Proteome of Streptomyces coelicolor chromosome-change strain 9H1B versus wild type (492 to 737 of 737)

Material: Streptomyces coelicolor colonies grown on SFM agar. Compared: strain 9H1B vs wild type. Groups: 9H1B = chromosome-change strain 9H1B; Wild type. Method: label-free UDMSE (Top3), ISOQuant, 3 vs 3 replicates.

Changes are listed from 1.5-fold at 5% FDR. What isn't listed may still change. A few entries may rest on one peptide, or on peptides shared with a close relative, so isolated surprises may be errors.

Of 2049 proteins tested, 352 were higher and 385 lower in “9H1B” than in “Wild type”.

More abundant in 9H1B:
- aroK, Shikimate kinase | 1.8×
- SCO0596 | 1.8×
- SCO2590, Glycosyltransferase | 1.8×
- SCO1543, Membrane protein | 1.8×
- SCO1898, Substrate binding protein | 1.8×
- SCO7525, Oxidoreductase | 1.8×
- SCO5532, Transcriptional regulator | 1.8×
- SCO5178, Probable adenylyltransferase/sulfurtransferase MoeZ | 1.8×
- infA, Translation initiation factor IF-1 | 1.8×
- SCO4490, Decarboxylase SCD69.10 | 1.8×
- SCO2887, Membrane protein | 1.8×
- recA, Protein RecA | 1.8×
- SCO4118, TetR-family transcriptional regulator | 1.8×
- SCO0400, Epimerase | 1.8×
- SCO3198, Lactose phosphotransferase system repressor | 1.8×
- SCO3816 | 1.8×
- SCO1868, Aminotransferase class V domain-containing protein | 1.8×
- SCO3791, VWFA domain-containing protein | 1.8×
- aroA2, 3-phosphoshikimate 1-carboxyvinyltransferase 2 | 1.7×
- SCO2855, SEC-C domain-containing protein | 1.7×
- SCO3834, 3-Hydroxyacyl-CoA dehydrogenase | 1.7×
- SCO3817 | 1.7×
- SCO1676, Peptidase | 1.7×
- SCO4926 | 1.7×
- vdh, Valine dehydrogenase | 1.7×
- SCO1937 | 1.7×
- SCO0393, Transferase | 1.7×
- SCO0645 | 1.7×
- gvpA1, Gas vesicle protein A1 | 1.7×
- leuD, 3-isopropylmalate dehydratase small subunit | 1.7×
- glmS, Glutamine--fructose-6-phosphate aminotransferase [isomerizing] | 1.7×
- SCO4109, Oxidoreductase | 1.7×
- SCO2592, Exopolysaccharide phosphotransferase SCO2592 | 1.7×
- SCO5510, Dehydrogenase | 1.7×
- SCO6109, Secreted hydrolase | 1.7×
- sodF1, Superoxide dismutase [Fe-Zn] 1 | 1.7×
- SCO3013, DNA-binding response regulator MtrA | 1.7×
- SCO2850, 2-hydroxyhepta-2,4-diene-1,7-dioate isomerase | 1.7×
- ilvE, Probable branched-chain-amino-acid aminotransferase | 1.7×
- SCO6811, Secreted protein | 1.7×
- SCO4156, Two-component systen response regulator | 1.7×
- SCO2478, Reductase | 1.7×
- ppc, Phosphoenolpyruvate carboxylase | 1.7×
- SCO3815 | 1.7×
- SCO2593, Uncharacterized protein | 1.7×
- SCO5552, Regulator | 1.7×
- SCO0934, Integral membrane protein | 1.7×
- SCO2954, RNA polymerase sigma factor | 1.7×
- SCO2637, Serine protease (Putative secreted protein) | 1.7×
- dxr, 1-deoxy-D-xylulose 5-phosphate reductoisomerase | 1.7×
- actII-3, Putative membrane protein ActII-3 | 1.7×
- SCO6220, RHS repeat-associated core domain-containing protein | 1.7×
- SCO2096, Membrane protein | 1.6×
- SCO0888, Secreted protein | 1.6×
- SCO5337, XRE family transcriptional regulator | 1.6×
- SCO3899, Myo-inositol-1-phosphate synthase GAPDH-like domain-containing protein | 1.6×
- mqnE, Aminodeoxyfutalosine synthase | 1.6×
- SCO3086, Lipoprotein | 1.6×
- SCO3829 | 1.6×
- SCO4989, Glycerol operon regulatory protein | 1.6×
- mqnA, Chorismate dehydratase | 1.6×
- SCO1210, Transcriptional regulatory protein | 1.6×
- rplT, Large ribosomal subunit protein bL20 | 1.6×
- SCO1199, Oxidoreductase | 1.6×
- SCO4869 | 1.6×
- SCO1654, Two-component response regulator | 1.6×
- mqnC, Cyclic dehypoxanthine futalosine synthase | 1.6×
- SCO3119, histidine kinase | 1.6×
- SCO1836 | 1.6×
- SCO2999, Uncharacterized protein | 1.6×
- SCO2371 | 1.6×
- SCO0258, MIP18 family-like domain-containing protein | 1.6×
- SCO4899, SalK | 1.6×
- SCO5999 | 1.6×
- SCO5354 | 1.6×
- SCO5197, AIM24 family protein | 1.6×
- SCO5006 | 1.6×
- SCO6705, Secreted protein | 1.6×
- nadA, Quinolinate synthase | 1.6×
- SCO4474, Integral membrane protein | 1.6×
- tig, Trigger factor | 1.6×
- SCO2634, Uncharacterized protein | 1.6×
- SCO6318, TerD domain-containing protein | 1.6×
- SCO5355 | 1.6×
- SCO3818, Two-component system response transcriptional regulator | 1.6×
- SCO0546 | 1.6×
- recN, DNA repair protein RecN | 1.6×
- SCO6027, Acetyl-coa acetyltransferase (Thiolase) | 1.6×
- SCO3977, Protease (Putative secreted protein) | 1.6×
- SCO0748, Hydrolase | 1.6×
- SCO6431, Peptide synthase | 1.5×
- guaA, GMP synthase [glutamine-hydrolyzing] | 1.5×
- SCO5044 | 1.5×
- SCO1120, Hydrolase | 1.5×
- SCO6658, 6-phosphogluconate dehydrogenase | 1.5×
- SCO3275, MerR-family transcriptional regulator | 1.5×
- SCO2847, Oxidoreductase | 1.5×
- SCO5169, ATP-binding protein | 1.5×
- SCO1731, Methyltransferase type 11 domain-containing protein | 1.5×
- SCO2003 | 1.5×
- SCO6292, Dihydropicolinate synthase | 1.5×
- SCO2014 | 1.5×
- SCO1788, GCN5-related N-acetyltransferase-like domain-containing protein | 1.5×
- ligA1, DNA ligase 1 | 1.5×
- eno1, Enolase 1 | 1.5×
- SCO5775 | 1.5×
- SCO0388, Uncharacterized protein | 1.5×
- SCO1690, Acyl-CoA dehydrogenase | 1.5×
- SCO5381, Corrinoid adenosyltransferase | 1.5×
- SCO5544 | 1.5×
- SCO3580, Transpeptidase | 1.5×
- SCO1906, Secreted protein | 1.5×
- SCO0401, Aminotransferase | 1.5×
- SCO5828, Transcriptional regulatory protein | 1.5×
- cimA, (R)-citramalate synthase | 1.5×
- csd, Probable cysteine desulfurase | 1.5×
- SCO2168, PspA/IM30 family protein | 1.5×
- pepPI, Xaa-Pro aminopeptidase 1 | 1.5×
- rpsR1, Small ribosomal subunit protein bS18A | 1.5×
- SCO2182, GntR-family transcriptional regulator | 1.5×
- SCO2736 | 1.5×

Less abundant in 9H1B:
- SCO2958, Transcriptional regulator | 1.8×
- SCO2011, Branched chain amino acid transport ATP-binding protein | 1.8×
- SCO6236, DNA-binding protein | 1.8×
- clpP3, ATP-dependent Clp protease proteolytic subunit 3 | 1.8×
- SCO4860, Secreted hydrolase | 1.8×
- SCO1068, Maleylpyruvate isomerase family mycothiol-dependent enzyme | 1.8×
- SCO3187, Putative regulatory protein FmdB zinc ribbon domain-containing protein | 1.8×
- SCO2761, Secreted tripeptidyl aminopeptidase | 1.8×
- SCO4768, Two-component regulator | 1.8×
- SCO3962 | 1.8×
- SCO0526, Possible oxidoreductase | 1.8×
- SCO6590, Secreted esterase | 1.8×
- SCO6975, Acetolactate synthase | 1.8×
- SCO1048, Secreted protein | 1.8×
- atpH, ATP synthase subunit delta | 1.8×
- SCO5605, Uncharacterized protein | 1.8×
- SCO3296, Oxidoreductase | 1.8×
- SCO4239, Small membrane protein | 1.8×
- SCO6081, Alpha amylase | 1.8×
- SCO4179, Ferric nitrobindin-like protein | 1.8×
- SCO5249, Nucleotide-binding protein | 1.8×
- SCO1624, Acetyltransferase | 1.8×
- SCO0644 | 1.8×
- SCO4058, ATPase | 1.8×
- SCO3288, Integral membrane protein | 1.8×
- SCO2068, Secreted alkaline phosphatase | 1.7×
- SCO6828, Secreted protein | 1.7×
- SCO2822, Decarboxylase | 1.7×
- SCO4593, NAD(P)-binding domain-containing protein | 1.7×
- SCO1725, Lipase 1 | 1.7×
- ddl, D-alanine--D-alanine ligase | 1.7×
- SCO6068 | 1.7×
- SCO1502, Secreted protein | 1.7×
- SCO1548, Transcription factor zinc-finger domain-containing protein | 1.7×
- nuoH, NADH-quinone oxidoreductase subunit H | 1.7×
- SCO3509, DUF5655 domain-containing protein | 1.7×
- pepE, Peptidase E | 1.7×
- SCO7098, Uncharacterized protein | 1.7×
- SCO1087, Aldolase | 1.7×
- SCO3623, Transcriptional regulator | 1.7×
- SCO3041, AMP-dependent synthetase/ligase domain-containing protein | 1.7×
- SCO6476, Adenylosuccinate lyase | 1.7×
- SCO3145, Secreted protein | 1.7×
- SCO4297, Oxidoreduxtase | 1.7×
- SCO5244 | 1.7×
- SCO2473, Nitrate reductase | 1.7×
- SCO0494, Iron-siderophore binding lipoprotein | 1.7×
- SCO7073, phosphoenolpyruvate--glycerone phosphotransferase | 1.7×
- glgE1, Alpha-1,4-glucan:maltose-1-phosphate maltosyltransferase 1 | 1.7×
- SCO0768, Lipoprotein | 1.7×
- SCO5650, Membrane protein | 1.7×
- glgB1, 1,4-alpha-glucan branching enzyme GlgB 1 | 1.7×
- SCO1141, YjbQ family protein | 1.7×
- SCO5642, TIR domain-containing protein | 1.7×
- SCO0588 | 1.7×
- SCO0666 | 1.7×
- SCO3857, Regulatory protein | 1.7×
- SCO2012, Branched chain amino acid transport ATP-binding protein | 1.7×
- SCO5797, Secreted protein | 1.6×
- SCO2771, Phosphatase SCO2771 | 1.6×
- SCO4675, Rpn family recombination-promoting nuclease/putative transposase | 1.6×
- sti1, Subtilase-type protease inhibitor | 1.6×
- thrB, Homoserine kinase | 1.6×
- SCO5195, TerD domain-containing protein | 1.6×
- SCO3247, Acyl CoA oxidase | 1.6×
- SCO2447, Trypsin-co-occurring domain-containing protein | 1.6×
- SCO1348, DUF3037 domain-containing protein | 1.6×
- SCO0741, Oxidoreductase | 1.6×
- SCO6978, Carbohydrate kinase | 1.6×
- SCO0592, FAD-binding PCMH-type domain-containing protein | 1.6×
- SCO7327, Circadian input-output histidine kinase CikA | 1.6×
- SCO4881, Polysaccharide biosynthesis related protein | 1.6×
- SCO6040, Lipoprotein | 1.6×
- SCO3115, SUKH-4 family immunity protein | 1.6×
- SCO4637, MaoC-like domain-containing protein | 1.6×
- nuoG, NADH-quinone oxidoreductase subunit G | 1.6×
- SCO5112 | 1.6×
- SCO6976, 5-deoxy-glucuronate isomerase | 1.6×
- SCO0582, Transcriptional regulator | 1.6×
- SCO2276, Deferrochelatase | 1.6×
- gcvT, Aminomethyltransferase | 1.6×
- scoF, Cold shock protein ScoF | 1.6×
- SCO2153, Secreted protein | 1.6×
- SCO5819, Sporulation transcription factor, WhiH | 1.6×
- SCO6832 | 1.6×
- SCO0767, SpoIIE family protein phosphatase | 1.6×
- SCO5668 | 1.6×
- SCO5702, Lipoprotein | 1.6×
- SCO3941, Serine/threonineprotein kinase | 1.6×
- SCO2769, Acetolactate synthase | 1.6×
- SCO6631, Membrane protein | 1.6×
- SCO1155, Roadblock/LAMTOR2 domain-containing protein | 1.6×
- SCO3024, Transport protein | 1.6×
- lgt1, Phosphatidylglycerol--prolipoprotein diacylglyceryl transferase 1 | 1.6×
- SCO6198, Secreted protein | 1.6×
- SCO4987, D-amino acid deaminase | 1.6×
- SCO5367 | 1.6×
- SCO5315, Putative polyketide cyclase | 1.6×
- SCO2253, HTH cro/C1-type domain-containing protein | 1.6×
- SCO0929, SAM-dependent methyltransferase | 1.6×
- SCO6966, Lipase | 1.6×
- SCO3009 | 1.5×
- SCO6650, 6-carboxy-5,6,7,8-tetrahydropterin synthase | 1.5×
- SCO0780, Zinc-binding oxidoreductase | 1.5×
- SCO1088, Oxidoreductase | 1.5×
- SCO4136, Metal-sensitive transcriptional regulator | 1.5×
- SCO2816, Luciferase-like domain-containing protein | 1.5×
- SCO5390, Alkanal monooxygenase (Luciferase) | 1.5×
- SCO2397, Oxidoreductase | 1.5×
- pat, Aromatic amino acid aminotransferase | 1.5×
- SCO1163, ER-bound oxygenase mpaB/mpaB'/Rubber oxygenase catalytic domain-containing protein | 1.5×
- SCO2664, Sugar-binding protein | 1.5×
- SCO1198, Acyl-CoA dehydrogenase | 1.5×
- SCO5293, Oxygenase subunit | 1.5×
- SCO4638, Methyltransferase type 11 domain-containing protein | 1.5×
- SCO1423, Glycosyl transferase | 1.5×
- SCO0478, Membrane protein | 1.5×
- SCO4677, Regulatory protein | 1.5×
- SCO4401, Lipoprotein | 1.5×
- SCO4764, Dehydrogenase | 1.5×
- SCO2625, Uncharacterized N-acetyltransferase SCO2625 | 1.5×
- SCO2774 | 1.5×
- nuoD2, NADH-quinone oxidoreductase subunit D 2 | 1.5×
- atpG, ATP synthase gamma chain | 1.5×
- SCO3196, Fructose-specific permease | 1.5×